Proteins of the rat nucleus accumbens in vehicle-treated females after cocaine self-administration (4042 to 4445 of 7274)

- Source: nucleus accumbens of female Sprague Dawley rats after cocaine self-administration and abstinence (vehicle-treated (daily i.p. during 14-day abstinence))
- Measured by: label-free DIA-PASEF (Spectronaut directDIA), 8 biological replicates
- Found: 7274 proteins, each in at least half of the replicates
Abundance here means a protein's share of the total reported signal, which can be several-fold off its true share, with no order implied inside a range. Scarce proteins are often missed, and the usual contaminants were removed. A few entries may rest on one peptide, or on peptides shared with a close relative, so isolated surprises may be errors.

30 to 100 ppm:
Symbol,Protein
Aamdc,"Adipogenesis associated, Mth938 domain containing"
Abca8,ATP binding cassette subfamily A member 8
Abcb9,ABC-type oligopeptide transporter ABCB9
Abcc1,Multidrug resistance-associated protein 1
Abracl,Costars family protein ABRACL
AC132020.1,"28S ribosomal protein S36, mitochondrial"
Acaca,Acetyl-CoA carboxylase 1
Acadm,"Medium-chain specific acyl-CoA dehydrogenase, mitochondrial"
Acp1l1,Low molecular weight phosphotyrosine protein phosphatase
Adhfe1,"Hydroxyacid-oxoacid transhydrogenase, mitochondrial"
Aftph,Aftiphilin
Agtpbp1,Cytosolic carboxypeptidase 1
Agtr1,Type-1 angiotensin II receptor A
Ahnak2,AHNAK nucleoprotein
Aifm3,"Apoptosis inducing factor, mitochondria associated 3"
Aimp2,Aminoacyl tRNA synthase complex-interacting multifunctional protein 2
Aldh3b3,Aldehyde dehydrogenase
Amacr,Alpha-methylacyl-CoA racemase
Amz2,Archaemetzincin-2
Araf,Serine/threonine-protein kinase A-Raf
Arb2a,"Family with sequence similarity 172, member A"
Arhgef18,Rho/Rac guanine nucleotide exchange factor 18
Arih1,RBR-type E3 ubiquitin transferase
Arih2,RBR-type E3 ubiquitin transferase
Armcx3,"Armadillo repeat containing, X-linked 3"
Arpin,Arpin
Asap2,"ArfGAP with SH3 domain, ankyrin repeat and PH domain 2"
Ash2l,ASH2 like histone lysine methyltransferase complex subunit
Asph,Aspartate-beta-hydroxylase
Aspscr1,"ASPSCR1 tether for SLC2A4, UBX domain containing"
Atg2a,Autophagy related 2A
Atg7,Ubiquitin-like modifier-activating enzyme ATG7
Atp8a2,Phospholipid-transporting ATPase
Atpaf2,ATP synthase mitochondrial F1 complex assembly factor 2
Bace1,Beta-secretase 1
Bad,Bcl2-associated agonist of cell death
Banf1,Barrier-to-autointegration factor
Bicd2,BICD cargo adaptor 2
Bin2,Bridging integrator 2
Bmerb1,bMERB domain-containing protein 1
Bmp2k,BMP-2 inducible kinase
Bola1,BolA family member 1
Brinp1,BMP/retinoic acid-inducible neural-specific protein 1
Btf3,Transcription factor BTF3
Bud31,Protein BUD31 homolog
C4,Complement C4
C6,Complement component C6
Camsap2,Calmodulin-regulated spectrin-associated protein 2
Car14,Carbonic anhydrase 14
Casp3,Caspase-3
Cast,Calpastatin
Ccdc51,Mitochondrial potassium channel
Ccdc90b,"Coiled-coil domain-containing protein 90B, mitochondrial"
Cd2ap,CD2-associated protein
Cdc5l,Cell division cycle 5-like protein
Cdh18,Cadherin 18
Cdh19,Cadherin 19
Celsr3,Cadherin EGF LAG seven-pass G-type receptor 3
Cfap418,Cilia- and flagella-associated protein 418
Chac2,Putative glutathione-specific gamma-glutamylcyclotransferase 2
Chchd10,Coiled-coil-helix-coiled-coil-helix domain containing 10
Chm,Rab proteins geranylgeranyltransferase component A
Chordc1,Cysteine and histidine-rich domain-containing protein 1
Chrna6,Neuronal acetylcholine receptor subunit alpha-6
Cldn10,Claudin 10
Clmn,Calmin
Clvs2,Clavesin-2
Cnbp,CCHC-type zinc finger nucleic acid binding protein
Cnnm2,Metal transporter CNNM2
Cnot3,"CCR4-NOT transcription complex, subunit 3"
Cnot7,CCR4-NOT transcription complex subunit 7
Cnr1,Cannabinoid receptor 1
Cobll1,Cordon-bleu WH2 repeat protein-like 1
Col4a1,Collagen type IV alpha 1 chain
Coq8b,"Atypical kinase COQ8B, mitochondrial"
Coro2a,Coronin
Cpt2,"Carnitine O-palmitoyltransferase 2, mitochondrial"
Creb1,Cyclic AMP-responsive element-binding protein 1
Crppa,D-ribitol-5-phosphate cytidylyltransferase
Csnk1a1,Casein kinase I isoform alpha
Csnk1d,Casein kinase I isoform delta
Ctr9,"CTR9 homolog, Paf1/RNA polymerase II complex component"
Dagla,Diacylglycerol lipase-alpha
Dapk1,non-specific serine/threonine protein kinase
Dcaf11,DDB1- and CUL4-associated factor 11
Dcps,m7GpppX diphosphatase
Dda1,DET1- and DDB1-associated protein 1
Ddx6,RNA helicase
Dgkq,Diacylglycerol kinase theta
Dip2c,Disco-interacting protein 2 homolog C
Dis3,"DIS3 homolog, exosome endoribonuclease and 3'-5' exoribonuclease"
Dlgap1,DLG associated protein 1
Dmap1,DNA methyltransferase 1-associated protein 1
Dnajb11,DnaJ homolog subfamily B member 11
Dnajb12,DnaJ heat shock protein family (Hsp40) member B12
Dnajc19,Mitochondrial import inner membrane translocase subunit TIM14
Dnajc2,DnaJ homolog subfamily C member 2
Dnajc3,DnaJ homolog subfamily C member 3
Dock10,Dedicator of cytokinesis 10
Dpp8,dipeptidyl-peptidase IV
Dtx3,E3 ubiquitin-protein ligase
Dus3l,tRNA-dihydrouridine(47) synthase [NAD(P)(+)]-like
Dut,Deoxyuridine 5'-triphosphate nucleotidohydrolase
Ece2,endothelin-converting enzyme 1
Edc3,Enhancer of mRNA-decapping protein 3
Efl1,Elongation factor like GTPase 1
Eif3b,Eukaryotic translation initiation factor 3 subunit B
Eipr1,EARP and GARP complex-interacting protein 1
Elfn2,Extracellular leucine-rich repeat and fibronectin type III domain containing 2
Emc8,ER membrane protein complex subunit 8
Eno1l1,Alpha-enolase pseudogene
ENSRNOG00000063289,ADP/ATP translocase
Ephb3,Ephrin type-B receptor 3
Erlec1,Endoplasmic reticulum lectin
Evi5l,Ecotropic viral integration site 5-like
Exosc3,Ribosomal RNA-processing protein 40
Fam120b,Family with sequence similarity 120B
Fam241b,Family with sequence similarity 241 member B
Fam98a,Protein FAM98A
Farsa,Phenylalanine--tRNA ligase alpha subunit
Fbxo42,F-box protein 42
Fbxo7,F-box only protein 7
Fcho1,FCH and mu domain containing endocytic adaptor 1
Fermt3,FERM domain containing kindlin 3
Fgg,Fibrinogen gamma chain
Fhl2,Four and a half LIM domains protein 2
Fkbp5,peptidylprolyl isomerase
Focad,Focadhesin
Foxo1,Forkhead box protein O1
Frrs1l,DOMON domain-containing protein FRRS1L
Fryl,FRY like transcription coactivator
Gabra3,Gamma-aminobutyric acid receptor subunit alpha-3
Gabrg1,Gamma-aminobutyric acid receptor subunit gamma-1
Gatd1,Glutamine amidotransferase-like class 1 domain-containing protein 1
Gcc2,GRIP and coiled-coil domain-containing protein 2
Get4,Guided entry of tail-anchored proteins factor 4
Ggct,Gamma-glutamyl cyclotransferase
Gjc2,Gap junction gamma-2 protein
Gna12,Guanine nucleotide-binding protein subunit alpha-12
Gnpda2,Glucosamine-6-phosphate isomerase
Gopc,Golgi associated PDZ and coiled-coil motif containing
Gorasp2,Golgi reassembly stacking protein 2
Gpn1,GPN-loop GTPase
Gpr149,Probable G-protein coupled receptor 149
Gpx3,Glutathione peroxidase 3
Grk3,G protein-coupled receptor kinase 3
Grsf1,G-rich RNA sequence binding factor 1
Gstt2,Glutathione S-transferase theta-2
Gtf3c5,General transcription factor IIIC subunit 5
H1-1,Histone H1.1
Hacl1,2-hydroxyacyl-CoA lyase 1
Hdac2,Histone deacetylase 2
Hdac5,Histone deacetylase
Hikeshi,Protein Hikeshi
Hm13,Histocompatibility minor 13
Hmgcl,"Hydroxymethylglutaryl-CoA lyase, mitochondrial"
Htatsf1,HIV-1 Tat specific factor 1
Ide,Insulin-degrading enzyme
Igkv5-45l1,MCG141619-like
Ilk,Scaffold protein ILK
Ilkap,Integrin-linked kinase-associated serine/threonine phosphatase 2C
Inpp5j,"Phosphatidylinositol 4,5-bisphosphate 5-phosphatase A"
Ip6k1,Inositol hexakisphosphate kinase 1
Ipo11,"Importin 11, pseudogene 1"
Islr2,Immunoglobulin superfamily containing leucine-rich repeat 2
Itfg1,Integrin alpha FG-GAP repeat containing 1
Itgb1bp1,Integrin subunit beta 1 binding protein 1
Itsn2,Intersectin 2
Ivns1abp,Influenza virus NS1A binding protein
Jak1,Tyrosine-protein kinase
Jakmip2,Janus kinase and microtubule interacting protein 2
Kat5,Histone acetyltransferase KAT5
Katnb1,Katanin p80 WD40 repeat-containing subunit B1
Kcnip3,Calsenilin
Kcnj4,Inward rectifier potassium channel 4
Kctd4,Potassium channel tetramerization domain containing 4
Khdrbs3,"KH domain-containing, RNA-binding, signal transduction-associated protein 3"
Kif21b,Kinesin-like protein KIF21B
Kpna6,Importin subunit alpha
Lamtor5,Ragulator complex protein LAMTOR5
Lars2,leucine--tRNA ligase
Lbh,Protein LBH
Lemd3,LEM domain containing 3
Letmd1,LETM1 domain containing 1
Lhfpl4,LHFPL tetraspan subfamily member 4 protein
Lipt2,"Octanoyl-[acyl-carrier-protein]:protein N-octanoyltransferase LIPT2, mitochondrial"
Lmtk3,Lemur tyrosine kinase 3
LOC103692025,Uncharacterized LOC103692025
Lrrc14,Leucine-rich repeat-containing protein 14
Lrrc4,Leucine-rich repeat-containing protein 4
Lrrfip1,LRR binding FLII interacting protein 1
Lrrtm2,Leucine-rich repeat transmembrane neuronal protein 2
Lypd1,Ly6/PLAUR domain-containing protein 1
Lyrm1,LYR motif-containing protein 1
Lyrm9,LYR motif-containing protein 9
Man2c1,alpha-mannosidase
Mapk8ip1,C-Jun-amino-terminal kinase-interacting protein 1
Mars2,"Methionine--tRNA ligase, mitochondrial"
Mast1,Microtubule-associated serine/threonine-protein kinase 1
Mdga1,MAM domain-containing glycosylphosphatidylinositol anchor protein 1
Mdk,Midkine
Meaf6,Chromatin modification-related protein MEAF6
Med24,Mediator of RNA polymerase II transcription subunit 24
Megf10,Multiple EGF-like domains 10
Meis2,Meis homeobox 2
Mgrn1,E3 ubiquitin-protein ligase MGRN1
Mia2,MIA SH3 domain ER export factor 2
Mib1,RING-type E3 ubiquitin transferase
Mlf2,Myeloid leukemia factor 2
Mlst8,Target of rapamycin complex subunit LST8
Mmab,Metabolism of cobalamin associated B
Mmut,"Methylmalonyl-CoA mutase, mitochondrial"
Mon2,Protein MON2 homolog
Mpdu1,Mannose-P-dolichol utilization defect 1 protein
Mpped2,Metallophosphoesterase MPPED2
Mrpl21,Large ribosomal subunit protein bL21m
Mrpl23,Large ribosomal subunit protein uL23m
Mrpl28,Large ribosomal subunit protein bL28m
Mrpl3,Large ribosomal subunit protein uL3m
Mrpl39,Mitochondrial ribosomal protein L39
Mrpl40,Large ribosomal subunit protein mL40
Mrpl49,Large ribosomal subunit protein mL49
Mrps15,Small ribosomal subunit protein uS15m
Mrps2,Mitochondrial ribosomal protein S2
Msi1,RNA-binding protein Musashi homolog 1
Mtcl1,Microtubule crosslinking factor 1
Mthfr,Methylenetetrahydrofolate reductase
Mtus2,Microtubule associated scaffold protein 2
Mxra7,Matrix remodeling associated 7
Myo1c,Unconventional myosin-Ic
Naa10,N-terminal amino-acid N(alpha)-acetyltransferase NatA
Nacc2,Nucleus accumbens-associated protein 2
Ndfip1,NEDD4 family-interacting protein 1
Ndufaf7,"Protein arginine methyltransferase NDUFAF7, mitochondrial"
Nf2,Merlin
Nid2,Nidogen-2
Nmd3,60S ribosomal export protein NMD3
Nova2,NOVA alternative splicing regulator 2
Ns5atp4,Protein C1orf43 homolog
Nsun2,tRNA (cytosine(34)-C(5))-methyltransferase
Nubp1,Cytosolic Fe-S cluster assembly factor NUBP1
Nwd2,NACHT and WD repeat domain containing 2
Osbpl3,Oxysterol-binding protein
Osbpl9,Oxysterol-binding protein
Ostf1,Osteoclast-stimulating factor 1
Otud7a,ubiquitinyl hydrolase 1
Paf1,RNA polymerase II-associated factor 1 homolog
Papss1,3'-phosphoadenosine 5'-phosphosulfate synthase 1
Pcdhgc5,"Protocadherin gamma subfamily A, 5"
Pde12,"2',5'-phosphodiesterase 12"
Pde4a,"3',5'-cyclic-AMP phosphodiesterase 4A"
Pde6d,"Retinal rod rhodopsin-sensitive cGMP 3',5'-cyclic phosphodiesterase subunit delta"
Pdf,Peptide deformylase
Pdia5,Protein disulfide-isomerase A5
Pdlim3,PDZ and LIM domain protein 3
Pgpep1,Pyroglutamyl-peptidase 1
Pick1,PRKCA-binding protein
Pik3cb,"phosphatidylinositol-4,5-bisphosphate 3-kinase"
Pir,Pirin
Pja1,RING-type E3 ubiquitin transferase
Pkig,cAMP-dependent protein kinase inhibitor gamma
Pkn1,Serine/threonine-protein kinase N1
Plin4,Perilipin 4
Pllp,Plasmolipin
Plpp1,Phospholipid phosphatase 1
Plpp6,Polyisoprenoid diphosphate/phosphate phosphohydrolase PLPP6
Plscr3,Phospholipid scramblase 3
Poglut3,Protein O-glucosyltransferase 3
Polr2c,RNA polymerase II subunit C
Ppia,Peptidyl-prolyl cis-trans isomerase
Ppial4g,Peptidyl-prolyl cis-trans isomerase
Ppp1r16a,"Protein phosphatase 1, regulatory subunit 16A"
Ppp4r4,"Protein phosphatase 4, regulatory subunit 4"
Ppp6r3,"Protein phosphatase 6, regulatory subunit 3"
Prkag2,Protein kinase AMP-activated non-catalytic subunit gamma 2
Prkn,E3 ubiquitin-protein ligase parkin
Prpf39,Pre-mRNA processing factor 39
Prpf6,Pre-mRNA-processing factor 6
Prps2,Ribose-phosphate pyrophosphokinase 2
Prr7,Proline-rich protein 7
Prrc1,Protein PRRC1
Psmg3,Proteasome assembly chaperone 3
Ptpmt1,"Protein tyrosine phosphatase, mitochondrial 1"
Ptrh2,peptidyl-tRNA hydrolase
Pts,6-pyruvoyl tetrahydrobiopterin synthase
Rab15,Ras-related protein Rab-15
Rab26,Ras-related protein Rab-26
Rab9a,Ras-related protein Rab-9A
Ralyl,RALY RNA binding protein-like
Ranbp10,RAN binding protein 10
Rbbp9,Serine hydrolase RBBP9
Rbks,Ribokinase
Rbm22,Pre-mRNA-splicing factor RBM22
Rbsn,"Rabenosyn, RAB effector"
Renbp,N-acylglucosamine 2-epimerase
Rfk,riboflavin kinase
Rft1,Protein RFT1 homolog
Rims2,Regulating synaptic membrane exocytosis 2
Ring1,E3 ubiquitin-protein ligase RING1
Rnase4,Ribonuclease 4
Rnd2,Rho family GTPase 2
Rnf141,RING finger protein 141
Rnf170,E3 ubiquitin-protein ligase RNF170
Rnf31,RBR-type E3 ubiquitin transferase
Rnps1,RNA-binding protein with serine-rich domain 1
Rpl22l1,Ribosomal protein L22 like 1
Rps6ka4,Ribosomal protein S6 kinase
Rrm1,Ribonucleoside-diphosphate reductase
Rsrc1,Serine/Arginine-related protein 53
Rtca,RNA 3'-terminal phosphate cyclase
Rtn4ip1,Reticulon 4 interacting protein 1
Rwdd4,RWD domain-containing protein 4
Samd9,Sterile alpha motif domain containing 9
Scamp4,Secretory carrier-associated membrane protein 4
Scfd1,Sec1 family domain-containing protein 1
Scg5,Neuroendocrine protein 7B2
Scoc,Short coiled-coil protein
Scyl2,SCY1 like pseudokinase 2
Sde2,UBL fusion protein SDE2
Sdk2,Sidekick cell adhesion molecule 2
Sec23b,Protein transport protein SEC23
Sec61a1,Protein transport protein Sec61 subunit alpha isoform 1
Serpine2,Serpin family E member 2
Sf3b2,"Splicing factor 3b, subunit 2"
Sfr1,Swi5-dependent recombination DNA repair protein 1 homolog
Slc13a5,Na(+)/citrate cotransporter
Slc18a3,Vesicular acetylcholine transporter
Slc7a10,Solute carrier family 7 member 10
Slirp,SRA stem-loop interacting RNA binding protein
Sltm,"SAFB-like, transcription modulator"
Smad4,Mothers against decapentaplegic homolog 4
Smarca4,SWI/SNF-related matrix-associated actin-dependent regulator of chromatin subfamily A member 4
Smarcb1,SWI/SNF-related matrix-associated actin-dependent regulator of chromatin subfamily B member 1
Smc2,Structural maintenance of chromosomes protein
Smim20,Small integral membrane protein 20
Smim26,Small integral membrane protein 26
Smu1,WD40 repeat-containing protein SMU1
Snf8,Vacuolar-sorting protein SNF8
Sntb2,"Syntrophin, beta 2"
Snx16,Sorting nexin-16
Snx24,Sorting nexin-24
Snx7,Sorting nexin 7
Snx9,Sorting nexin
Sorcs3,Sortilin-related VPS10 domain containing receptor 3
Spag7,Sperm-associated antigen 7
Spata13,Spermatogenesis associated 13
Spire1,Spire-type actin nucleation factor 1
Stard10,StAR-related lipid transfer domain containing 10
Stat2,Signal transducer and activator of transcription
Stat5b,Signal transducer and activator of transcription
Stx8,Syntaxin-8
Stxbp3,Syntaxin binding protein 3
Sult1d1,Sulfotransferase 1 family member D1
Surf1,Surfeit locus protein 1
Svil,Supervillin
Syt6,Synaptotagmin-6
Tab1,TGF-beta activated kinase 1/MAP3K7 binding protein 1
Tagln2,Transgelin-2
Tamm41,"Phosphatidate cytidylyltransferase, mitochondrial"
Tbc1d15,"TBC1 domain family, member 15"
Tbk1,TANK-binding kinase 1
Tdrp,Testis development-related protein
Tenm1,Teneurin transmembrane protein 1
Tiam1,TIAM Rac1 associated GEF 1
Timp2,Metalloproteinase inhibitor 2
Tmcc1,Transmembrane and coiled-coil domain family 1
Tmem178a,Transmembrane protein 178A
Tmem33,Transmembrane protein 33
Tmub1,Transmembrane and ubiquitin-like domain-containing protein 1
Tspan6,Tetraspanin
Tspan8,Tetraspanin
Ttc33,Tetratricopeptide repeat domain 33
Ttc39b,Tetratricopeptide repeat protein 39B
Ttl,Tubulin--tyrosine ligase
Tubg1,Tubulin gamma-1 chain
Txn2,"Thioredoxin, mitochondrial"
Ubap1,Ubiquitin-associated protein 1
Ubcl1,Similar to polyubiquitin
Ube2e1,E2 ubiquitin-conjugating enzyme
Ube2g1,Ubiquitin-conjugating enzyme E2 G1
Ube4a,Ubiquitin conjugation factor E4 A
Ugp2,UTP--glucose-1-phosphate uridylyltransferase
Uimc1,BRCA1-A complex subunit RAP80
Unk,Unk zinc finger
Uros,uroporphyrinogen-III synthase
Usp6nl,USP6 N-terminal like
Vars2,"Valine--tRNA ligase, mitochondrial"
Vps28,Vacuolar protein sorting-associated protein 28 homolog
Vps41,Vacuolar protein sorting-associated protein 41 homolog
Wbp11,WW domain-binding protein 11
Wdr17,WD repeat domain 17
Wdr26,WD repeat-containing protein 26
Wdr54,WD repeat domain 54
Wdr6,tRNA (34-2'-O)-methyltransferase regulator WDR6
Wdr82,WD repeat domain 82
Wipf2,"WAS/WASL interacting protein family, member 2"
Xpnpep3,Xaa-Pro aminopeptidase 3
Xrn2,5'-3' exoribonuclease
Ythdf1,YTH domain-containing family protein
Zfand2b,AN1-type zinc finger protein 2B
Zfand6,AN1-type zinc finger protein 6
Zfp326,DBIRD complex subunit ZNF326
Zng1,Zinc-regulated GTPase metalloprotein activator 1
Zyg11b,"Zyg-11 family member B, cell cycle regulator"